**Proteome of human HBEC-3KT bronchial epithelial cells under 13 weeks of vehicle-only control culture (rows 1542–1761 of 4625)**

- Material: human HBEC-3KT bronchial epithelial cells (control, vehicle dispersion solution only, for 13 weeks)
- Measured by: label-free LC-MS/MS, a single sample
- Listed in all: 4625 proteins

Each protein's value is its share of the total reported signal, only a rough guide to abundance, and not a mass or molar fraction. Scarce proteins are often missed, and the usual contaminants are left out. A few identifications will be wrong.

| gene | protein | abundance (ppm) |
| --- | --- | --- |
| CHP1 | Calcineurin B homologous protein 1 | 56 |
| PUM3 | Pumilio homolog 3 | 56 |
| ITCH | E3 ubiquitin-protein ligase Itchy homolog | 56 |
| RPA3 | Replication protein A 14 kDa subunit | 56 |
| ATP2B4 | Plasma membrane calcium-transporting ATPase 4 | 56 |
| MBNL1 | Muscleblind-like protein 1 | 55 |
| H1-10 | Histone H1.10 | 55 |
| STUB1 | E3 ubiquitin-protein ligase CHIP | 55 |
| VTA1 | Vacuolar protein sorting-associated protein VTA1 homolog | 55 |
| TAX1BP3 | Tax1-binding protein 3 | 55 |
| DLG1 | Disks large homolog 1 | 55 |
| PUM1 | Pumilio homolog 1 | 55 |
| FERMT1 | Fermitin family homolog 1 | 55 |
| NUP133 | Nuclear pore complex protein Nup133 | 55 |
| UBLCP1 | Ubiquitin-like domain-containing CTD phosphatase 1 | 55 |
| PIK3CA | Phosphatidylinositol 4,5-bisphosphate 3-kinase catalytic subunit alpha isoform | 55 |
| MEMO1 | Protein MEMO1 | 54 |
| CUL4A | Cullin-4A | 54 |
| SCAMP3 | Secretory carrier-associated membrane protein 3 | 54 |
| NDUFA9 | NADH dehydrogenase [ubiquinone] 1 alpha subcomplex subunit 9, mitochondrial | 54 |
| SKIC8 | Superkiller complex protein 8 | 54 |
| ATP6V1E1 | V-type proton ATPase subunit E 1 | 54 |
| LRRFIP2 | Leucine-rich repeat flightless-interacting protein 2 | 54 |
| SKIC3 | Superkiller complex protein 3 | 54 |
| CPOX | Oxygen-dependent coproporphyrinogen-III oxidase, mitochondrial | 54 |
| ENAH | Protein enabled homolog | 54 |
| SRSF11 | Serine/arginine-rich splicing factor 11 | 54 |
| PTGR1 | Prostaglandin reductase 1 | 53 |
| UQCRB | Cytochrome b-c1 complex subunit 7 | 53 |
| RAB1B/RAB1C | Ras-related protein Rab-1B | 53 |
| PPP1R14B | Protein phosphatase 1 regulatory subunit 14B | 53 |
| TBL1XR1 | F-box-like/WD repeat-containing protein TBL1XR1 | 53 |
| GPHN | Gephyrin | 53 |
| SLC29A1 | Equilibrative nucleoside transporter 1 | 53 |
| VWA8 | von Willebrand factor A domain-containing protein 8 | 53 |
| CHCHD3 | MICOS complex subunit MIC19 | 53 |
| RFC2 | Replication factor C subunit 2 | 53 |
| NDUFB9 | NADH dehydrogenase [ubiquinone] 1 beta subcomplex subunit 9 | 53 |
| TSFM | Elongation factor Ts, mitochondrial | 53 |
| GPC1 | Glypican-1 | 53 |
| KIF14 | Kinesin-like protein KIF14 | 53 |
| PSMD9 | 26S proteasome non-ATPase regulatory subunit 9 | 53 |
| TMEM165 | Putative divalent cation/proton antiporter TMEM165 | 53 |
| EIF2B4 | Translation initiation factor eIF2B subunit delta | 53 |
| SRSF10/SRSF12 | Serine/arginine-rich splicing factor 10 | 52 |
| ARFGAP2 | ADP-ribosylation factor GTPase-activating protein 2 | 52 |
| BMS1 | Ribosome biogenesis protein BMS1 homolog | 52 |
| PML | Protein PML | 52 |
| ROCK2 | Rho-associated protein kinase 2 | 52 |
| NUP62 | Nuclear pore glycoprotein p62 | 52 |
| YTHDF2 | YTH domain-containing family protein 2 | 52 |
| ZMPSTE24 | CAAX prenyl protease 1 homolog | 52 |
| RBM12 | RNA-binding protein 12 | 52 |
| SAMM50 | Sorting and assembly machinery component 50 homolog | 52 |
| PKP2 | Plakophilin-2 | 51 |
| STAMBP | STAM-binding protein | 51 |
| GET3 | ATPase GET3 | 51 |
| ALCAM | CD166 antigen | 51 |
| SART3 | Spliceosome associated factor 3, U4/U6 recycling protein | 51 |
| PDAP1 | 28 kDa heat- and acid-stable phosphoprotein | 51 |
| PCM1 | Pericentriolar material 1 protein | 51 |
| HIBADH | 3-hydroxyisobutyrate dehydrogenase, mitochondrial | 51 |
| MAP7D1 | MAP7 domain-containing protein 1 | 51 |
| DDX47 | Probable ATP-dependent RNA helicase DDX47 | 51 |
| PRPF40A | Pre-mRNA-processing factor 40 homolog A | 51 |
| GAR1 | H/ACA ribonucleoprotein complex subunit 1 | 51 |
| OGFR | Opioid growth factor receptor | 50 |
| AGK | Acylglycerol kinase, mitochondrial | 50 |
| NOL6 | Nucleolar protein 6 | 50 |
| RAD23A | UV excision repair protein RAD23 homolog A | 50 |
| CAVIN3 | Caveolae-associated protein 3 | 50 |
| SMNDC1 | Survival of motor neuron-related-splicing factor 30 | 50 |
| CDK6 | Cyclin-dependent kinase 6 | 50 |
| PSIP1 | PC4 and SFRS1-interacting protein | 50 |
| COX5B | Cytochrome c oxidase subunit 5B, mitochondrial | 50 |
| ACOT9 | Acyl-coenzyme A thioesterase 9, mitochondrial | 50 |
| DCTN4 | Dynactin subunit 4 | 50 |
| ABRACL | Costars family protein ABRACL | 50 |
| GLB1 | Beta-galactosidase | 50 |
| SCPEP1 | Retinoid-inducible serine carboxypeptidase | 50 |
| OSBP | Oxysterol-binding protein 1 | 49 |
| NPLOC4 | Nuclear protein localization protein 4 homolog | 49 |
| NCLN | BOS complex subunit NCLN | 49 |
| CD2AP | CD2-associated protein | 49 |
| EMG1 | Ribosomal RNA small subunit methyltransferase NEP1 | 49 |
| PIN4 | Peptidyl-prolyl cis-trans isomerase NIMA-interacting 4 | 49 |
| SLC38A2 | Sodium-coupled neutral amino acid symporter 2 | 49 |
| ZNF326 | DBIRD complex subunit ZNF326 | 49 |
| DDX24 | ATP-dependent RNA helicase DDX24 | 49 |
| SYMPK | Symplekin | 49 |
| TOR1AIP2 | Torsin-1A-interacting protein 2 | 49 |
| PGM3 | Phosphoacetylglucosamine mutase | 49 |
| RAB3GAP2 | Rab3 GTPase-activating protein non-catalytic subunit | 49 |
| PLS1 | Plastin-1 | 49 |
| TIPRL | TIP41-like protein | 49 |
| PNPO | Pyridoxine-5'-phosphate oxidase | 49 |
| RETSAT | All-trans-retinol 13,14-reductase | 49 |
| MCMBP | Mini-chromosome maintenance complex-binding protein | 49 |
| PTPA | Serine/threonine-protein phosphatase 2A activator | 48 |
| IL18 | Interleukin-18 | 48 |
| POLR2A | DNA-directed RNA polymerase II subunit RPB1 | 48 |
| KIF23 | Kinesin-like protein KIF23 | 48 |
| NDUFS3 | NADH dehydrogenase [ubiquinone] iron-sulfur protein 3, mitochondrial | 48 |
| SLC25A1 | Tricarboxylate transport protein, mitochondrial | 48 |
| TRMT10C | tRNA methyltransferase 10 homolog C | 48 |
| XPO7 | Exportin-7 | 48 |
| DDRGK1 | DDRGK domain-containing protein 1 | 48 |
| MYO1D | Unconventional myosin-Id | 48 |
| PARVA | Alpha-parvin | 48 |
| ATP6V1H | V-type proton ATPase subunit H | 48 |
| PABPN1/BCL2L2 | Polyadenylate-binding protein 2 | 48 |
| DHCR7 | 7-dehydrocholesterol reductase | 48 |
| ANKHD1 | Ankyrin repeat and KH domain-containing protein 1 | 48 |
| UGDH | UDP-glucose 6-dehydrogenase | 48 |
| SPCS1 | Signal peptidase complex subunit 1 | 48 |
| DAP3 | Small ribosomal subunit protein mS29 | 48 |
| VBP1 | Prefoldin subunit 3 | 48 |
| SF3A2 | Splicing factor 3A subunit 2 | 48 |
| GIGYF2 | GRB10-interacting GYF protein 2 | 47 |
| NUP43 | Nucleoporin Nup43 | 47 |
| WDHD1 | WD repeat and HMG-box DNA-binding protein 1 | 47 |
| RAB32 | Ras-related protein Rab-32 | 47 |
| TSN | Translin | 47 |
| RFC5 | Replication factor C subunit 5 | 47 |
| SNW1 | SNW domain-containing protein 1 | 47 |
| M6PR | Cation-dependent mannose-6-phosphate receptor | 47 |
| DDX54 | ATP-dependent RNA helicase DDX54 | 47 |
| BPNT1 | 3'(2'),5'-bisphosphate nucleotidase 1 | 47 |
| TRIP11 | Thyroid receptor-interacting protein 11 | 47 |
| FAR1 | Fatty acyl-CoA reductase 1 | 47 |
| RANBP3 | Ran-binding protein 3 | 47 |
| COPS8 | COP9 signalosome complex subunit 8 | 47 |
| SEH1L | Nucleoporin SEH1 | 47 |
| RAC2 | Ras-related C3 botulinum toxin substrate 2 | 47 |
| CLIP1 | CAP-Gly domain-containing linker protein 1 | 47 |
| DFFA | DNA fragmentation factor subunit alpha | 47 |
| NUP98 | Nuclear pore complex protein Nup98-Nup96 | 47 |
| FAM114A1 | Protein NOXP20 | 47 |
| SUMF2 | Inactive C-alpha-formylglycine-generating enzyme 2 | 47 |
| NDUFA5 | NADH dehydrogenase [ubiquinone] 1 alpha subcomplex subunit 5 | 46 |
| EIF2B3 | Translation initiation factor eIF2B subunit gamma | 46 |
| DAD1 | Dolichyl-diphosphooligosaccharide--protein glycosyltransferase subunit DAD1 | 46 |
| OGA | Protein O-GlcNAcase | 46 |
| PLXNB2 | Plexin-B2 | 46 |
| ARF5 | ADP-ribosylation factor 5 | 46 |
| CRNKL1 | Crooked neck-like protein 1 | 46 |
| OXCT1 | Succinyl-CoA:3-ketoacid coenzyme A transferase 1, mitochondrial | 46 |
| CHLSN | Protein cholesin | 46 |
| NDUFB4 | NADH dehydrogenase [ubiquinone] 1 beta subcomplex subunit 4 | 46 |
| MAOA | Amine oxidase [flavin-containing] A | 46 |
| PURA | Transcriptional activator protein Pur-alpha | 46 |
| MRPL22 | Large ribosomal subunit protein uL22m | 46 |
| TP63 | Tumor protein 63 | 46 |
| EFNB1 | Ephrin-B1 | 46 |
| PCYT1A | Choline-phosphate cytidylyltransferase A | 46 |
| DNPEP | Aspartyl aminopeptidase | 46 |
| ARFGAP1 | ADP-ribosylation factor GTPase-activating protein 1 | 46 |
| NUFIP2 | FMR1-interacting protein NUFIP2 | 46 |
| TP53BP1 | TP53-binding protein 1 | 46 |
| MARK2 | Serine/threonine-protein kinase MARK2 | 46 |
| GNL2 | Nucleolar GTP-binding protein 2 | 46 |
| PRKAA1 | 5'-AMP-activated protein kinase catalytic subunit alpha-1 | 46 |
| PRPF31 | U4/U6 small nuclear ribonucleoprotein Prp31 | 46 |
| ALDH16A1 | Aldehyde dehydrogenase family 16 member A1 | 46 |
| DHX30 | ATP-dependent RNA helicase DHX30 | 46 |
| DTYMK | Thymidylate kinase | 45 |
| RAB21 | Ras-related protein Rab-21 | 45 |
| GOLGA2 | Golgin subfamily A member 2 | 45 |
| HERC4 | Probable E3 ubiquitin-protein ligase HERC4 | 45 |
| POP1 | Ribonucleases P/MRP protein subunit POP1 | 45 |
| ECH1 | Delta(3,5)-Delta(2,4)-dienoyl-CoA isomerase, mitochondrial | 45 |
| PPP5C | Serine/threonine-protein phosphatase 5 | 45 |
| PTK2 | Focal adhesion kinase 1 | 45 |
| MRPL1 | Large ribosomal subunit protein uL1m | 45 |
| NPM3 | Nucleoplasmin-3 | 45 |
| TACO1 | Translational activator of cytochrome c oxidase 1 | 45 |
| PSME4 | Proteasome activator complex subunit 4 | 45 |
| GPX4 | Phospholipid hydroperoxide glutathione peroxidase GPX4 | 45 |
| COL1A1 | Collagen alpha-1(I) chain | 45 |
| CTBP1 | C-terminal-binding protein 1 | 45 |
| LNPEP | Leucyl-cystinyl aminopeptidase | 45 |
| NIFK | MKI67 FHA domain-interacting nucleolar phosphoprotein | 45 |
| RRS1 | Ribosome biogenesis regulatory protein homolog | 45 |
| UBE2C | Ubiquitin-conjugating enzyme E2 C | 45 |
| AASDHPPT | L-aminoadipate-semialdehyde dehydrogenase-phosphopantetheinyl transferase | 44 |
| SNX6 | Sorting nexin-6 | 44 |
| RHOG | Rho-related GTP-binding protein RhoG | 44 |
| NUP37 | Nucleoporin Nup37 | 44 |
| MLEC | Malectin | 44 |
| SEPTIN10 | Septin-10 | 44 |
| OXSR1 | Serine/threonine-protein kinase OSR1 | 44 |
| TSR1 | Pre-rRNA-processing protein TSR1 homolog | 44 |
| UBXN1 | UBX domain-containing protein 1 | 44 |
| SPCS2 | Signal peptidase complex subunit 2 | 44 |
| PEPD | Xaa-Pro dipeptidase | 44 |
| UTP20 | Small subunit processome component 20 homolog | 44 |
| EXOSC10 | Exosome complex component 10 | 44 |
| ANLN | Anillin | 44 |
| YKT6 | Synaptobrevin homolog YKT6 | 44 |
| GRSF1 | G-rich sequence factor 1 | 44 |
| ISOC1 | Isochorismatase domain-containing protein 1 | 44 |
| EBP | 3-beta-hydroxysteroid-Delta(8),Delta(7)-isomerase | 44 |
| RALB | Ras-related protein Ral-B | 44 |
| MTHFD1L | Monofunctional C1-tetrahydrofolate synthase, mitochondrial | 44 |
| CPSF3 | Cleavage and polyadenylation specificity factor subunit 3 | 44 |
| UBR5 | E3 ubiquitin-protein ligase UBR5 | 44 |
| OCIAD1 | OCIA domain-containing protein 1 | 44 |
| GAA | Lysosomal alpha-glucosidase | 44 |
| USP39 | Ubiquitin carboxyl-terminal hydrolase 39 | 44 |
| AFDN | Afadin | 44 |
| GGCT | Gamma-glutamylcyclotransferase | 43 |
| NPTN | Neuroplastin | 43 |
| CUL2 | Cullin-2 | 43 |
| ZC3H14 | Zinc finger CCCH domain-containing protein 14 | 43 |
| NUDCD3 | NudC domain-containing protein 3 | 43 |
| GATD3 | Glutamine amidotransferase-like class 1 domain-containing protein 3, mitochondrial | 43 |
| NIP7 | 60S ribosome subunit biogenesis protein NIP7 homolog | 43 |
| CASP1 | Caspase-1 | 43 |
| LAMTOR5 | Ragulator complex protein LAMTOR5 | 43 |
| PHF6 | PHD finger protein 6 | 43 |